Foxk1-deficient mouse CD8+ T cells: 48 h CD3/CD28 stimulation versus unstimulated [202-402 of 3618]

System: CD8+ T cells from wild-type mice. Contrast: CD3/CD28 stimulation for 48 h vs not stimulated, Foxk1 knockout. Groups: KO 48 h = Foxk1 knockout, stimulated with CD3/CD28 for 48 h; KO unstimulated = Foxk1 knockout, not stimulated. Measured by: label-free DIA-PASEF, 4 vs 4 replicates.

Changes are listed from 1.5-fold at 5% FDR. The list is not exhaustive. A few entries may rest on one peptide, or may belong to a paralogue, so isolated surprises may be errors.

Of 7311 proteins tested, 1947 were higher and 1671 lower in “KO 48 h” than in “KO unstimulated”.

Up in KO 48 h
Tipin [Q91WA1] [9.5×, 4/4 agree]
Ncapd2 [A0A0R4J0H7] [9.2×, 4/4 agree]
Slc29a1 [Q9JIM1] [8.9×, 4/4 agree]
Slc6a6 [O35316] [8.9×, 4/4 agree]
Cd69 [P37217] [8.8×, 4/4 agree]
Nfkbid [A0A217FL61] [8.7×, 4/4 agree]
Dnmt3b [O88509] [8.6×, 4/4 agree]
Akap1 [O08715] [8.2×, 4/4 agree]
Nsd2 [Q8BVE8] [8.2×, 4/4 agree]
Marcksl1 [P28667] [8.1×, 4/4 agree]
Chaf1b [Q9D0N7] [7.8×, 4/4 agree]
Lss [Q8BLN5] [7.8×, 4/4 agree]
Kctd5 [Q8VC57] [7.8×, 4/4 agree]
Rilpl2 [Q99LE1] [7.7×, 4/4 agree]
Otud5 [Q3U2S4] [7.7×, 4/4 agree]
Bsg [P18572] [7.6×, 4/4 agree]
Gins3 [Q9CY94] [7.6×, 4/4 agree]
Larp4 [Q8BWW4] [7.6×, 4/4 agree]
Egr2 [P08152] [7.4×, 4/4 agree]
Stard4 [Q80SX0] [7.4×, 4/4 agree]
Pde7a [P70453] [7.4×, 4/4 agree]
Slc7a5 [Q9Z127] [7.3×, 4/4 agree]
Orc1 [Q9Z1N2] [7.3×, 4/4 agree]
Slc7a1 [Q09143] [7.2×, 4/4 agree]
Dnajc15 [Q78YY6] [7.1×, 4/4 agree]
Gbp5 [Q8CFB4] [7.1×, 4/4 agree]
Slc1a5 [Q9ESU7] [7×, 4/4 agree]
Timeless [Q9R1X4] [7×, 4/4 agree]
Slc4a7 [Q8BTY2] [6.9×, 4/4 agree]
Ireb2 [Q811J3] [6.9×, 4/4 agree]
Hat1 [Q8BY71] [6.8×, 4/4 agree]
Eef1akmt4 [P0DPE0] [6.7×, 4/4 agree]
Snx9 [Q91VH2] [6.7×, 4/4 agree]
Asf1b [Q9DAP7] [6.6×, 4/4 agree]
Orc6 [Q66JV6] [6.5×, 4/4 agree]
Fdps [Q920E5] [6.5×, 4/4 agree]
Hirip3 [Q8BLH7] [6.5×, 4/4 agree]
Smc2 [Q8CG48] [6.4×, 4/4 agree]
Smc4 [Q8CG47] [6.3×, 4/4 agree]
Notch1 [Q01705] [6.3×, 4/4 agree]
Crls1 [Q80ZM8] [6.2×, 4/4 agree]
Poglut2 [Q9JHP7] [6.2×, 4/4 agree]
Ubap2 [Q91VX2] [6.2×, 4/4 agree]
Chtf18 [A0A0R4J0I4] [6.2×, 4/4 agree]
Slfn2 [Q9Z0I6] [6.1×, 4/4 agree]
Colgalt1 [Q8K297] [6.1×, 4/4 agree]
Idi1 [P58044] [6.1×, 4/4 agree]
Pdcd1 [Q02242] [6.1×, 4/4 agree]
Notch2 [O35516] [6×, 4/4 agree]
Slc5a6 [Q5U4D8] [6×, 4/4 agree]
Rnf19a [P50636] [6×, 4/4 agree]
Mcrip2 [Q9CQB2] [6×, 4/4 agree]
Fam185a [Q7TPD2] [6×, 4/4 agree]
Prim1 [P20664] [5.9×, 4/4 agree]
Cenph [Q9QYM8] [5.9×, 4/4 agree]
Pole2 [O54956] [5.9×, 4/4 agree]
Gcat [O88986] [5.9×, 4/4 agree]
Paat [Q9D2Q3] [5.8×, 4/4 agree]
Blm [O88700] [5.8×, 4/4 agree]

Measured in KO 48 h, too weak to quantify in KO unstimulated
Spdl1 [Q923A2] [4/4 replicates]
Xcl1 [P47993] [4/4 replicates]
Aurka [P97477] [4/4 replicates]
Nr4a2 [Q06219] [4/4 replicates]
Cit [P49025] [4/4 replicates]
Sema7a [Q9QUR8] [4/4 replicates]
Brip1 [Q5SXJ3] [4/4 replicates]
Slc29a2 [Q61672] [4/4 replicates]
Ak6 [Q8VCP8] [4/4 replicates]
Brca1 [P48754] [4/4 replicates]
Slc16a3 [P57787] [4/4 replicates]
Fdft1 [P53798] [4/4 replicates]
Dtl [Q3TLR7] [4/4 replicates]
Ttk [P35761] [4/4 replicates]
Fads2 [Q9Z0R9] [4/4 replicates]
Espl1 [P60330] [4/4 replicates]
Spc24 [Q9D083] [4/4 replicates]
Ccl4 [P14097] [4/4 replicates]
Nuf2 [Q99P69] [4/4 replicates]
Gmnn [O88513] [4/4 replicates]
Ckap2l [Q7TS74] [4/4 replicates]
Diaph3 [Q9Z207] [4/4 replicates]
Nek6 [Q9ES70] [4/4 replicates]
Trps1 [Q925H1] [4/4 replicates]
Ska3 [Q8C263] [4/4 replicates]
Pdss1 [Q33DR2] [4/4 replicates]
Bbip1 [J3QMK2] [4/4 replicates]
Ucp2 [P70406] [4/4 replicates]
Pask [Q8CEE6] [4/4 replicates]
Dna2 [Q6ZQJ5] [4/4 replicates]
Haspin [Q9Z0R0] [4/4 replicates]
Anln [Q8K298] [4/4 replicates]
Gins2 [Q9D600] [4/4 replicates]
Clspn [Q80YR7] [4/4 replicates]
Il12rb1 [Q60837] [4/4 replicates]
Itm2a [Q61500] [4/4 replicates]
Spry1 [Q9QXV9] [4/4 replicates]
Lrp10 [Q7TQH7] [4/4 replicates]
Cd160 [O88875] [4/4 replicates]
Exo1 [Q9QZ11] [4/4 replicates]
Fbxo5 [Q7TSG3] [4/4 replicates]
Cenpf [E9Q3P4] [4/4 replicates]
Bora [Q8BS90] [4/4 replicates]
Ak4 [Q9WUR9] [4/4 replicates]
Wdr62 [Q3U3T8] [4/4 replicates]
Sc5d [O88822] [4/4 replicates]
Slamf7 [Q8BHK6] [4/4 replicates]
Ca12 [Q8CI85] [4/4 replicates]
Spag5 [Q7TME2] [4/4 replicates]
Ect2 [Q07139] [4/4 replicates]
Gfod1 [Q3UHD2] [4/4 replicates]
Arhgap11a [Q80Y19] [4/4 replicates]
Hpdl [Q8K248] [4/4 replicates]
Sass6 [Q80UK7] [4/4 replicates]
Cdc6 [O89033] [4/4 replicates]
Ska1 [Q9CPV1] [4/4 replicates]
Bard1 [O70445] [4/4 replicates]
DSCC1 [Q14AI0] [4/4 replicates]

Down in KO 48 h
Diablo [Q9JIQ3] [5.9×, 4/4 agree]
Rgs10 [Q9CQE5] [5.8×, 4/4 agree]
Rhoh [Q9D3G9] [5.8×, 3/3 agree]
Rasa3 [Q60790] [5.7×, 4/4 agree]
Gmfg [Q9ERL7] [5.6×, 4/4 agree]
Rbl2 [Q64700] [5.6×, 3/3 agree]
Mdm1 [Q9D067] [5.5×, 4/4 agree]
Haao [Q78JT3] [5.5×, 4/4 agree]
Isg15 [Q64339] [5.5×, 4/4 agree]
Actn2 [Q9JI91] [5.5×, 2/2 agree]
Ifit3 [Q64345] [5.4×, 4/4 agree]
Kbtbd11 [Q8BNW9] [5.4×, 4/4 agree]
Vrk3 [Q8K3G5] [5.4×, 4/4 agree]
Ube2d1 [P61080] [5.4×, 3/3 agree]
Dguok [Q9QX60] [5.4×, 4/4 agree]
Il16 [O54824] [5.3×, 4/4 agree]
Hexa [P29416] [5.3×, 4/4 agree]
Itgae [Q60677] [5.3×, 4/4 agree]
Ap3m2 [Q8R2R9] [5.3×, 3/3 agree]
Tnfaip8l2 [Q9D8Y7] [5.3×, 4/4 agree]
Pgm2 [Q7TSV4] [5.3×, 4/4 agree]
Sfxn3 [Q91V61] [5.2×, 4/4 agree]
Fth1 [P09528] [5.2×, 4/4 agree]
Chdh [Q8BJ64] [5.2×, 4/4 agree]
Smarca2 [H3BLH0] [5.2×, 4/4 agree]
Sqor [Q9R112] [5.1×, 4/4 agree]
Acss2 [Q9QXG4] [5.1×, 4/4 agree]
Txk [P42682] [5.1×, 3/3 agree]
Stom [P54116] [5.1×, 4/4 agree]
Manba [A0A0R4J092] [5.1×, 4/4 agree]
Ca2 [P00920] [5.1×, 4/4 agree]
Mettl7a1 [Q8C6B0] [5.1×, 3/3 agree]
Il6st [Q00560] [5.1×, 3/3 agree]
Hp1bp3 [Q3TEA8] [5.1×, 4/4 agree]
Macroh2a1 [Q9QZQ8] [5.1×, 4/4 agree]
Mdp1 [Q9D967] [5×, 4/4 agree]
Crocc [Q8CJ40] [4.9×, 4/4 agree]
Ganc [A2AQJ8] [4.9×, 4/4 agree]
Ftl1 [Q9CPX4] [4.9×, 4/4 agree]
Rab37 [Q9JKM7] [4.9×, 4/4 agree]
Znf22 [Q9ERU3] [4.9×, 4/4 agree]
Gm45837 [F7D3W5] [4.8×, 4/4 agree]
Vim [P20152] [4.8×, 4/4 agree]
H2bc26 [Q8CGP0] [4.7×, 4/4 agree]
Slfn1 [Q9Z0I7] [4.7×, 4/4 agree]
Myo1f [Q8CG29] [4.7×, 4/4 agree]
Znf512 [Q69Z99] [4.6×, 4/4 agree]
Paxx [Q8K0Y7] [4.6×, 4/4 agree]
Abr [Q5SSL4] [4.6×, 4/4 agree]
Dffa [O54786] [4.6×, 4/4 agree]
Zfp512b [B7ZCR6] [4.6×, 4/4 agree]
Nfyb [P63139] [4.6×, 3/3 agree]
Aldh4a1 [Q8CHT0] [4.6×, 4/4 agree]
Siae [P70665] [4.6×, 4/4 agree]
Arsa [P50428] [4.6×, 4/4 agree]
Tm6sf1 [P58749] [4.5×, 4/4 agree]
Sema4a [Q62178] [4.5×, 4/4 agree]
Ctsc [P97821] [4.5×, 4/4 agree]
Ndufb11 [O09111] [4.5×, 4/4 agree]

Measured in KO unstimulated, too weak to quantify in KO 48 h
Apoe [P08226] [4/4 replicates]
Gngt2 [Q61017] [4/4 replicates]
Coch [Q62507] [4/4 replicates]
Phf11c [B4XVP9] [4/4 replicates]
Tmsb15b1 [A2AF33] [4/4 replicates]
S1pr4 [Q9Z0L1] [4/4 replicates]
Itga2b [Q9QUM0] [4/4 replicates]
Dtx1 [Q61010] [4/4 replicates]
Elane [Q3UP87] [4/4 replicates]
Tchp [Q3TVW5] [4/4 replicates]
Fmo2 [Q8K2I3] [4/4 replicates]
Zscan2 [Q07230] [4/4 replicates]
Clu [Q06890] [4/4 replicates]
C4b [P01029] [4/4 replicates]
Lbh [Q9CX60] [4/4 replicates]
Cxcr4 [P70658] [4/4 replicates]
Igflr1 [Q3U4N7] [4/4 replicates]
Mast4 [Q811L6] [4/4 replicates]
Dennd1b [Q3U1T9] [4/4 replicates]
Oasl2 [Q9Z2F2] [4/4 replicates]
Arhgef11 [Q68FM7] [4/4 replicates]
Ly6d [P35459] [4/4 replicates]
Mapre3 [D3Z6G3] [4/4 replicates]
Ifitm3 [Q9CQW9] [4/4 replicates]
Fcer1g [P20491] [4/4 replicates]